== Dtx2, E3 ubiquitin-protein ligase in Rattus norvegicus [A0A8I5ZTQ2] ==

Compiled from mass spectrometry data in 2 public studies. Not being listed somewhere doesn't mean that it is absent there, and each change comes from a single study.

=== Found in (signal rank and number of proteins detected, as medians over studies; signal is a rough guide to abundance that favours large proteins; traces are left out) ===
- INS-1E cells	rank 5900 of 10000 (1 study)

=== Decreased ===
- thapsigargin 200 nM (24 h) vs untreated — rat INS-1E insulinoma cells — 1.4× (n=2)

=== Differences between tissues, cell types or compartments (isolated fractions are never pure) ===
- nucleus vs total lysate — Rattus norvegicus INS-1E cells — 1.6× higher (n=3)